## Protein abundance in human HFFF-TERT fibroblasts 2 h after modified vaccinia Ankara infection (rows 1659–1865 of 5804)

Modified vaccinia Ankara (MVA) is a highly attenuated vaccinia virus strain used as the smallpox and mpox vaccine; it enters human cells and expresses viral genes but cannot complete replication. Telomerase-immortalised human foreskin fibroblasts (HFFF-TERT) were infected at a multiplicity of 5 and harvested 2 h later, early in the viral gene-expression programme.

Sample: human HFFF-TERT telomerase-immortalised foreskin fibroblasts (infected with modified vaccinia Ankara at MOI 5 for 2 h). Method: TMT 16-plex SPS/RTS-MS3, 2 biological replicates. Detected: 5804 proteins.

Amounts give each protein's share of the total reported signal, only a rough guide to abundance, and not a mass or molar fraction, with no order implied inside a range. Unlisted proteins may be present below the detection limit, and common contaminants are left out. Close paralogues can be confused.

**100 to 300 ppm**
gene	matched_species
ACAA1	Homo sapiens
ADI1	Homo sapiens
AGK	Homo sapiens
AHCYL2	Homo sapiens
AKR7A2	Homo sapiens
ALDH2	Homo sapiens
ANP32A	Homo sapiens
ARL1	Homo sapiens
ARPC5L	Homo sapiens
ATP5MG	Homo sapiens
BLVRB	Homo sapiens
BROX	Homo sapiens
CAMK2D	Homo sapiens
CAMK2G	Homo sapiens
CASP3	Homo sapiens
CAT	Homo sapiens
CCDC88A	Homo sapiens
CD59	Homo sapiens
CD81	Homo sapiens
CDC16	Homo sapiens
CDC73	Homo sapiens
CEBPZ	Homo sapiens
CISD2	Homo sapiens
CNOT9	Homo sapiens
COG1	Homo sapiens
COG3	Homo sapiens
COL5A1	Homo sapiens
COPS6	Homo sapiens
COPS8	Homo sapiens
CPOX	Homo sapiens
CPSF7	Homo sapiens
CSK	Homo sapiens
CWF19L1	Homo sapiens
DCTD	Homo sapiens
DCUN1D1	Homo sapiens
DHX30	Homo sapiens
DIAPH3	Homo sapiens
DLAT	Homo sapiens
DOCK10	Homo sapiens
DPM1	Homo sapiens
DYNLL1	Homo sapiens
DYNLRB1	Homo sapiens
ECI2	Homo sapiens
EIF2AK4	Homo sapiens
EIF3K	Homo sapiens
ELAC2	Homo sapiens
ELOC	Homo sapiens
ENAH	Homo sapiens
ERH	Homo sapiens
ESYT2	Homo sapiens
ETHE1	Homo sapiens
EXOC3	Homo sapiens
FABP5	Homo sapiens
FAH	Homo sapiens
FAM98A	Homo sapiens
FKBP8	Homo sapiens
GCLC	Homo sapiens
GFUS	Homo sapiens
GLTP	Homo sapiens
GORASP2	Homo sapiens
GPC1	Homo sapiens
GRIPAP1	Homo sapiens
GRSF1	Homo sapiens
GSS	Homo sapiens
GTPBP1	Homo sapiens
HINT1	Homo sapiens
HOOK3	Homo sapiens
IVD	Homo sapiens
IWS1	Homo sapiens
KIF15	Homo sapiens
KIF1B	Homo sapiens
KIF20A	Homo sapiens
KPNA6	Homo sapiens
L1CAM	Homo sapiens
LAMP2	Homo sapiens
LAMTOR2	Homo sapiens
LMOD1	Homo sapiens
LOXL2	Homo sapiens
LXN	Homo sapiens
MAN2A1	Homo sapiens
MAP4K5	Homo sapiens
MAT2B	Homo sapiens
MCAM	Homo sapiens
MED15	Homo sapiens
MICAL1	Homo sapiens
MKLN1	Homo sapiens
MORC3	Homo sapiens
MRC2	Homo sapiens
MVA049	Vaccinia virus
MVA068	Vaccinia virus
MVA129R	Vaccinia virus
MVA154R	Vaccinia virus
MYG1	Homo sapiens
NAE1	Homo sapiens
NCALD	Homo sapiens
NCBP1	Homo sapiens
NDUFV1	Homo sapiens
NEK9	Homo sapiens
NIT2	Homo sapiens
NMD3	Homo sapiens
NOC2L	Homo sapiens
NOL11	Homo sapiens
NOSIP	Homo sapiens
NRBP1	Homo sapiens
NUP133	Homo sapiens
OGA	Homo sapiens
OXCT1	Homo sapiens
P3H3	Homo sapiens
PAPSS1	Homo sapiens
PARN	Homo sapiens
PCYOX1	Homo sapiens
PDCL3	Homo sapiens
PDE12	Homo sapiens
PDLIM4	Homo sapiens
PES1	Homo sapiens
PEX14	Homo sapiens
PIK3C3	Homo sapiens
PIP4K2B	Homo sapiens
PKLR	Homo sapiens
POLA1	Homo sapiens
POLD1	Homo sapiens
POLR1A	Homo sapiens
POP1	Homo sapiens
PPA2	Homo sapiens
PPIC	Homo sapiens
PPP1CB	Homo sapiens
PPP1R10	Homo sapiens
PPP2R5D	Homo sapiens
PPP4R1	Homo sapiens
PRIM1	Homo sapiens
PRKAR2B	Homo sapiens
PRMT5	Homo sapiens
PRPS2	Homo sapiens
PSMB4	Homo sapiens
PSMD9	Homo sapiens
PTGS1	Homo sapiens
PTPN11	Homo sapiens
PTPN12	Homo sapiens
PUM3	Homo sapiens
PUS7	Homo sapiens
PYCR2	Homo sapiens
RAB1B	Homo sapiens
RAB6B	Homo sapiens
RBM26	Homo sapiens
RBM27	Homo sapiens
RBM28	Homo sapiens
RCC1	Homo sapiens
REEP5	Homo sapiens
RFTN1	Homo sapiens
RNF20	Homo sapiens
RPL36	Homo sapiens
RPL36A	Homo sapiens
RPO35	Vaccinia virus
RPS15	Homo sapiens
RSF1	Homo sapiens
SEC16A	Homo sapiens
SEC23B	Homo sapiens
SETD3	Homo sapiens
SKIC8	Homo sapiens
SLC1A5	Homo sapiens
SLC25A13	Homo sapiens
SLC44A2	Homo sapiens
SLFN5	Homo sapiens
SNRPA1	Homo sapiens
SNW1	Homo sapiens
SNX29	Homo sapiens
SORD	Homo sapiens
SPART	Homo sapiens
SPCS3	Homo sapiens
SPECC1L	Homo sapiens
SRP14	Homo sapiens
SRRM1	Homo sapiens
SSR1	Homo sapiens
STAM2	Homo sapiens
STAT6	Homo sapiens
STING1	Homo sapiens
STT3A	Homo sapiens
STUB1	Homo sapiens
STXBP1	Homo sapiens
SUMO3	Homo sapiens
SUPT5H	Homo sapiens
TBC1D15	Homo sapiens
TEX10	Homo sapiens
THOC1	Homo sapiens
THUMPD3	Homo sapiens
THYN1	Homo sapiens
TIGAR	Homo sapiens
TMF1	Homo sapiens
TNS1	Homo sapiens
TOR1AIP1	Homo sapiens
TRIM16	Homo sapiens
TRIP13	Homo sapiens
TSFM	Homo sapiens
TUBGCP2	Homo sapiens
TXNDC9	Homo sapiens
U2AF1	Homo sapiens
UAP1L1	Homo sapiens
UBE2V2	Homo sapiens
UBR5	Homo sapiens
UROD	Homo sapiens
USP8	Homo sapiens
VAPB	Homo sapiens
VPS35L	Homo sapiens
WASH2P	Homo sapiens
WDR44	Homo sapiens
WNT5A	Homo sapiens
ZMPSTE24	Homo sapiens